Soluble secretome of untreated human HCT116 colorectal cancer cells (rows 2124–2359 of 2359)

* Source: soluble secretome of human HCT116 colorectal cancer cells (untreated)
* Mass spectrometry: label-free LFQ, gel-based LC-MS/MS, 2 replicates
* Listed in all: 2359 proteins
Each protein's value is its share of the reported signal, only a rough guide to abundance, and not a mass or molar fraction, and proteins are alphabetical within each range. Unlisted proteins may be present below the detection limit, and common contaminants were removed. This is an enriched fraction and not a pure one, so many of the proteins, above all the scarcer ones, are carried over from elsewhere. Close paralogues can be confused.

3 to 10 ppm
Gene	Description	Known location
ACP7	Acid phosphatase type 7	secreted
ACTG1	Actin, cytoplasmic 2	cytoplasm and cytoskeleton
AIDA	Axin interactor, dorsalization-associated protein	
ALDH18A1	Delta-1-pyrroline-5-carboxylate synthase	mitochondrion
ANK3/ANK2/ANK1	Ankyrin-3	cytoplasm and cytoskeleton
ANKHD1	Ankyrin repeat and KH domain-containing protein 1	cytoplasm
ARFIP2	Arfaptin-2	Golgi
ARHGEF16	Rho guanine nucleotide exchange factor 16	cytoplasm
ATG16L1	Autophagy-related protein 16-1	cytoplasm and preautophagosomal structure membrane
ATG4B	Cysteine protease ATG4B	cytoplasm and cytosol
ATP6V1H	V-type proton ATPase subunit H	cytoplasmic vesicle and clathrin-coated vesicle membrane
BABAM2	BRISC and BRCA1-A complex member 2	cytoplasm and nucleus
BID	BH3-interacting domain death agonist	cytoplasm and mitochondrion
CACHD1	VWFA and cache domain-containing protein 1	membrane
CASP6	Caspase-6	cytoplasm and nucleus
CASP7	Caspase-7	cytoplasm and cytosol
CDC42BPB	Serine/threonine-protein kinase MRCK beta	cytoplasm and cell membrane
CDK5	Cyclin-dependent kinase 5	cytoplasm and nucleus
CDK5RAP3	CDK5 regulatory subunit-associated protein 3	endoplasmic reticulum and cytoplasm
CHLSN	Protein cholesin	secreted
CHPF	Chondroitin sulfate synthase 2	Golgi and cytoplasm
CNTNAP3/CNTNAP3B	Contactin-associated protein-like 3	cell membrane and secreted
COIL	Coilin	nucleus and cajal body
CPSF2	Cleavage and polyadenylation specificity factor subunit 2	nucleus
CUL4A	Cullin-4A	
DCTN5	Dynactin subunit 5	cytoplasm and cytoskeleton
DCUN1D5	DCN1-like protein 5	nucleus and cytoplasm
DENND10/DENND10P1	DENN domain-containing protein 10	late endosome
DHX29	ATP-dependent RNA helicase DHX29	cytoplasm
DHX36	ATP-dependent DNA/RNA helicase DHX36	nucleus and cytoplasm
DIS3L2	DIS3-like exonuclease 2	cytoplasm and p-body
DLGAP4	Disks large-associated protein 4	membrane
DNAH2	Dynein axonemal heavy chain 2	cytoplasm and cytoskeleton
DYNLT3	Dynein light chain Tctex-type 3	nucleus and cytoplasm
ELL	RNA polymerase II elongation factor ELL	nucleus and cajal body
EVPL	Envoplakin	cell junction and desmosome
FAM20C/FAM20A	Extracellular serine/threonine protein kinase FAM20C	Golgi and secreted
FERMT1	Fermitin family homolog 1	cytoplasm and cytoskeleton
GATAD2A	Transcriptional repressor p66-alpha	nucleus and chromosome
GATD1	Glutamine amidotransferase-like class 1 domain-containing protein 1	secreted and early endosome
GFER	FAD-linked sulfhydryl oxidase ALR	mitochondrion and cytoplasm
GMPPA	Mannose-1-phosphate guanylyltransferase regulatory subunit alpha	cytoplasm
GMPPB	Mannose-1-phosphate guanylyltransferase catalytic subunit beta	cytoplasm
GORASP2	Golgi reassembly-stacking protein 2	Golgi and endoplasmic reticulum
HRAS	GTPase HRas	cell membrane and Golgi
HS1BP3	HCLS1-binding protein 3	
HSD17B10	3-hydroxyacyl-CoA dehydrogenase type-2	mitochondrion
HSPA14	Heat shock 70 kDa protein 14	cytoplasm and cytosol
IDH2	Isocitrate dehydrogenase [NADP], mitochondrial	mitochondrion
IRF3	Interferon regulatory factor 3	cytoplasm and nucleus
KPNA1	Importin subunit alpha-5	cytoplasm and nucleus
LANCL2	LanC-like protein 2	nucleus and cytoplasm
LCMT1	Leucine carboxyl methyltransferase 1	
LGALS8	Galectin-8	cytoplasmic vesicle and cytoplasm
LYPD3	Ly6/PLAUR domain-containing protein 3	cell membrane
MANEA	Glycoprotein endo-alpha-1,2-mannosidase	Golgi
MAPRE3	Microtubule-associated protein RP/EB family member 3	cytoplasm and cytoskeleton
MBNL1/MBNL3	Muscleblind-like protein 1	nucleus and cytoplasm
MEAK7	MTOR-associated protein MEAK7	membrane and cytoplasm
METTL26	Methyltransferase-like 26	
MLST8	Target of rapamycin complex subunit LST8	lysosome and cytoplasm
MRI1	Methylthioribose-1-phosphate isomerase	nucleus and cytoplasm
MRRF	Ribosome-recycling factor, mitochondrial	mitochondrion
MTDH	Protein LYRIC	endoplasmic reticulum and nucleus
NAGPA	N-acetylglucosamine-1-phosphodiester alpha-N-acetylglucosaminidase	Golgi
NDUFA2	NADH dehydrogenase [ubiquinone] 1 alpha subcomplex subunit 2	mitochondrion
NDUFV2	NADH dehydrogenase [ubiquinone] flavoprotein 2, mitochondrial	mitochondrion
NECTIN3	Nectin-3	cell membrane and postsynaptic cell membrane
NFIC	Nuclear factor 1 C-type	nucleus
NMU	Neuromedin-U	secreted
NOSIP	Nitric oxide synthase-interacting protein	cytoplasm and nucleus
NOTCH1	Neurogenic locus notch homolog protein 1	cell membrane and late endosome membrane
NOTCH3	Neurogenic locus notch homolog protein 3	cell membrane and nucleus
NPTXR	Neuronal pentraxin receptor	membrane
NTMT1	N-terminal Xaa-Pro-Lys N-methyltransferase 1	nucleus
NTN1	Netrin-1	secreted and cytoplasm
NUDT12	NAD-capped RNA hydrolase NUDT12	cytoplasm and peroxisome
NUDT16L1	Tudor-interacting repair regulator protein	nucleus
OGT	UDP-N-acetylglucosamine--peptide N-acetylglucosaminyltransferase 110 kDa subunit	nucleus and cytoplasm
OPA1	Dynamin-like GTPase OPA1, mitochondrial	mitochondrion
OPLAH	5-oxoprolinase	cytoplasm and cytosol
OXCT1	Succinyl-CoA:3-ketoacid coenzyme A transferase 1, mitochondrial	mitochondrion
P3H4	Endoplasmic reticulum protein SC65	endoplasmic reticulum
PARP4	Protein mono-ADP-ribosyltransferase PARP4	cytoplasm and nucleus
PCSK5	Proprotein convertase subtilisin/kexin type 5	secreted and endomembrane system
PDZD11	PDZ domain-containing protein 11	secreted and cytoplasm
PEA15	Astrocytic phosphoprotein PEA-15	cytoplasm
PFKL	ATP-dependent 6-phosphofructokinase, liver type	cytoplasm
PHF6	PHD finger protein 6	nucleus and nucleolus
PIP4K2A	Phosphatidylinositol 5-phosphate 4-kinase type-2 alpha	cell membrane and nucleus
PML	Protein PML	nucleus and nucleoplasm
PNN	Pinin	nucleus and cell junction
POLA2	DNA polymerase alpha subunit B	nucleus
POLDIP3	Polymerase delta-interacting protein 3	nucleus and cytoplasm
POLR1A	DNA-directed RNA polymerase I subunit RPA1	nucleus and nucleolus
POMGNT1	Protein O-linked-mannose beta-1,2-N-acetylglucosaminyltransferase 1	Golgi
PPP1CC	Serine/threonine-protein phosphatase PP1-gamma catalytic subunit	cytoplasm and nucleus
PREPL	Prolyl endopeptidase-like	cytoplasm and cytosol
PRIM2	DNA primase large subunit	
PRPF3	U4/U6 small nuclear ribonucleoprotein Prp3	nucleus
RAB4B	Ras-related protein Rab-4B	cell membrane and early endosome membrane
RBM15/RBM15B	RNA-binding protein 15	nucleus and nucleoplasm
RBM22	Pre-mRNA-splicing factor RBM22	nucleus and cytoplasm
RIOX2	Ribosomal oxygenase 2	nucleus and nucleolus
RPP30	Ribonuclease P protein subunit p30	nucleus and nucleolus
RRAGC/RRAGD	Ras-related GTP-binding protein C	cytoplasm and nucleus
RTCA	RNA 3'-terminal phosphate cyclase	nucleus and nucleoplasm
S100A14	Protein S100-A14	cytoplasm
SAP30BP	SAP30-binding protein	nucleus
SLC38A10	Solute carrier family 38 member 10	membrane
SMARCD2/SMARCD3	SWI/SNF-related matrix-associated actin-dependent regulator of chromatin subfamily D member 2	nucleus
SNAPIN	SNARE-associated protein Snapin	membrane and cytoplasm
SPIN1/SPIN3	Spindlin-1	nucleus and nucleolus
SPP1	Osteopontin	secreted
SRA1	Steroid receptor RNA activator 1	nucleus and cytoplasm
STRN	Striatin	cytoplasm and membrane
SWAP70	Switch-associated protein 70	cytoplasm and cell membrane
TAB1	TGF-beta-activated kinase 1 and MAP3K7-binding protein 1	cytoplasm and cytosol
TBC1D4/TBC1D1	TBC1 domain family member 4	cytoplasm
TBL3	Transducin beta-like protein 3	nucleus and nucleolus
TFCP2	Alpha-globin transcription factor CP2	nucleus
THG1L	Probable tRNA(His) guanylyltransferase	cytoplasm and mitochondrion
THOC6	THO complex subunit 6	nucleus
TIA1	Cytotoxic granule associated RNA binding protein TIA1	nucleus and cytoplasm
TNFSF9	Tumor necrosis factor ligand superfamily member 9	membrane
TRAPPC4	Trafficking protein particle complex subunit 4	postsynaptic cell membrane and Golgi
TRMT10A	tRNA methyltransferase 10 homolog A	nucleus and nucleolus
TSKU	Tsukushi	secreted
TTC4	Tetratricopeptide repeat protein 4	nucleus and nucleoplasm
TUBG1/TUBG2	Tubulin gamma-1 chain	cytoplasm and cytoskeleton
TXLNA	Alpha-taxilin	
UBQLN2	Ubiquilin-2	cytoplasm and nucleus
UBR2	E3 ubiquitin-protein ligase UBR2	nucleus and chromosome
UFL1	E3 UFM1-protein ligase 1	endoplasmic reticulum and cytoplasm
UPF2	Regulator of nonsense transcripts 2	cytoplasm and perinuclear region
USP8	Ubiquitin carboxyl-terminal hydrolase 8	cytoplasm and nucleus
VAV2	Guanine nucleotide exchange factor VAV2	
VIRMA	Protein virilizer homolog	nucleus and nucleoplasm
VPS33A	Vacuolar protein sorting-associated protein 33A	cytoplasmic vesicle and late endosome membrane
WDR3	WD repeat-containing protein 3	nucleus and nucleolus
WDR55	WD repeat-containing protein 55	nucleus and nucleolus
WNK1/WNK4	Serine/threonine-protein kinase WNK1	cytoplasm and nucleus
YRDC	Threonylcarbamoyl-AMP synthase	cytoplasm and mitochondrion
YTHDF3/YTHDF1	YTH domain-containing family protein 3	cytoplasm and cytosol
ZC3H13	Zinc finger CCCH domain-containing protein 13	nucleus and nucleoplasm
ZC3H14	Zinc finger CCCH domain-containing protein 14	nucleus and cytoplasm
ZC3H15	Zinc finger CCCH domain-containing protein 15	cytoplasm and nucleus
ZNF622	Cytoplasmic 60S subunit biogenesis factor ZNF622	cytoplasm and nucleus

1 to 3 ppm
Gene	Name	Known location
ABHD14A	Protein ABHD14A	cytoplasm and membrane
AMDHD2	N-acetylglucosamine-6-phosphate deacetylase	
B3GALT6	Beta-1,3-galactosyltransferase 6	Golgi
BCL10	B-cell lymphoma/leukemia 10	cytoplasm and perinuclear region
BICD2	Protein bicaudal D homolog 2	Golgi and cytoplasm
BPGM	Bisphosphoglycerate mutase	
CACTIN	Splicing factor Cactin	nucleus and cytoplasm
CCNK	Cyclin-K	nucleus
CDK11B/CDK11A	Cyclin-dependent kinase 11B	cytoplasm and nucleus
CGN/CGNL1	Cingulin	cell junction and tight junction
CHAF1B	Chromatin assembly factor 1 subunit B	nucleus and cytoplasm
CHCHD4	Mitochondrial intermembrane space import and assembly protein 40	mitochondrion
CHEK1	Serine/threonine-protein kinase Chk1	nucleus and chromosome
CHST3	Carbohydrate sulfotransferase 3	Golgi
CLPB	Mitochondrial disaggregase	mitochondrion
CLUH	Clustered mitochondria protein homolog	cytoplasm and cytoplasmic granule
COMMD4	COMM domain-containing protein 4	cytoplasm and nucleus
CRISPLD2	Cysteine-rich secretory protein LCCL domain-containing 2	secreted
EED	Polycomb protein EED	nucleus and chromosome
EPHX2	Bifunctional epoxide hydrolase 2	cytoplasm and peroxisome
ERC1/ERC2	ELKS/Rab6-interacting/CAST family member 1	cytoplasm and cytoskeleton
ERI3	ERI1 exoribonuclease 3	
EXOSC10	Exosome complex component 10	cytoplasm and nucleus
FAM114A2	Protein FAM114A2	
GEMIN6	Gem-associated protein 6	nucleus and nucleoplasm
GOSR2	Golgi SNAP receptor complex member 2	Golgi and endoplasmic reticulum
GTF3C4	General transcription factor 3C polypeptide 4	nucleus
H2BC19P/H2BC20P	Putative histone H2B type 2-D	nucleus and chromosome
HMOX1	Heme oxygenase 1	endoplasmic reticulum
HPSE	Heparanase	lysosome and secreted
IFI35	Interferon-induced 35 kDa protein	cytoplasm and nucleus
INTS3	Integrator complex subunit 3	nucleus and cytoplasm
JAG2	Protein jagged-2	membrane
LRP8	Low-density lipoprotein receptor-related protein 8	cell membrane and secreted
LRRC4B	Leucine-rich repeat-containing protein 4B	membrane and presynaptic cell membrane
MAGI1	Membrane-associated guanylate kinase, WW and PDZ domain-containing protein 1	cell junction and tight junction
MAP4K4	Mitogen-activated protein kinase kinase kinase kinase 4	cytoplasm
MLEC	Malectin	endoplasmic reticulum
NECAP1	Adaptin ear-binding coat-associated protein 1	cytoplasmic vesicle and clathrin-coated vesicle membrane
NEK9	Serine/threonine-protein kinase Nek9	cytoplasm and nucleus
NOC2L	Nucleolar complex protein 2 homolog	nucleus and nucleoplasm
NSUN5/NSUN5P2/NSUN5P1	28S rRNA (cytosine-C(5))-methyltransferase	nucleus and nucleolus
NUP43	Nucleoporin Nup43	chromosome and centromere
PARN	Poly(A)-specific ribonuclease PARN	nucleus and cytoplasm
PEX19/DCAF8	Peroxisomal biogenesis factor 19	cytoplasm and peroxisome
PGF	Placenta growth factor	secreted
PGM2L1	Glucose 1,6-bisphosphate synthase	cytoplasm and cytosol
POLD1	DNA polymerase delta catalytic subunit	nucleus
PPIL2	RING-type E3 ubiquitin-protein ligase PPIL2	nucleus
PRKCI	Protein kinase C iota type	cytoplasm and membrane
PSG5/PSG4	Pregnancy-specific beta-1-glycoprotein 5	secreted
RAD21/RAD21L1	Double-strand-break repair protein rad21 homolog	nucleus and chromosome
RBBP6	E3 ubiquitin-protein ligase RBBP6	nucleus and nucleolus
RBM19	Probable RNA-binding protein 19	nucleus and nucleolus
RCL1	RNA 3'-terminal phosphate cyclase-like protein	nucleus and nucleolus
RILPL1	RILP-like protein 1	cytoplasm and cytosol
RING1/RNF2	E3 ubiquitin-protein ligase RING1	nucleus
RPAP3	RNA polymerase II-associated protein 3	
SEC14L4	SEC14-like protein 4	
SELENOF	Selenoprotein F	endoplasmic reticulum
SH3PXD2B	SH3 and PX domain-containing protein 2B	cytoplasm and cell projection
SHOC2	Leucine-rich repeat protein SHOC-2	cytoplasm and nucleus
SMAP2	Stromal membrane-associated protein 2	cytoplasm
SMC2	Structural maintenance of chromosomes protein 2	nucleus and cytoplasm
SMURF2	E3 ubiquitin-protein ligase SMURF2	nucleus and cytoplasm
SP100	Nuclear autoantigen Sp-100	nucleus and pml body
SRGAP1	SLIT-ROBO Rho GTPase-activating protein 1	
TERF2	Telomeric repeat-binding factor 2	nucleus and chromosome
THSD4	Thrombospondin type-1 domain-containing protein 4	secreted and extracellular space
TIMM50	Mitochondrial import inner membrane translocase subunit TIM50	mitochondrion and nucleus
TRHDE	Thyrotropin-releasing hormone-degrading ectoenzyme	membrane
TRIM33	E3 ubiquitin-protein ligase TRIM33	nucleus
TTC1	Tetratricopeptide repeat protein 1	
TYRO3	Tyrosine-protein kinase receptor TYRO3	cell membrane
WBP11	WW domain-binding protein 11	nucleus and cytoplasm
WDR4	tRNA (guanine-N(7)-)-methyltransferase non-catalytic subunit WDR4	nucleus and chromosome
XXYLT1	Xyloside xylosyltransferase 1	endoplasmic reticulum
YPEL5	Protein yippee-like 5	nucleus and cytoplasm
ZFTRAF1	Zinc finger TRAF-type-containing protein 1	cytoplasm and perinuclear region

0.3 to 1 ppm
Gene	Protein name	Known location
CARMIL2	Capping protein, Arp2/3 and myosin-I linker protein 2	cytoplasm and cytoskeleton
COL1A1	Collagen alpha-1(I) chain	secreted and extracellular space
COMMD2	COMM domain-containing protein 2	cytoplasm
DPH7	Diphthine methyltransferase	
GPN3	GPN-loop GTPase 3	
NGFR	Tumor necrosis factor receptor superfamily member 16	cell membrane and cytoplasm
RBM12B	RNA-binding protein 12B	

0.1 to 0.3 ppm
Gene	Protein	Known location
STX18	Syntaxin-18	endoplasmic reticulum and Golgi
ZBTB7B	Zinc finger and BTB domain-containing protein 7B	nucleus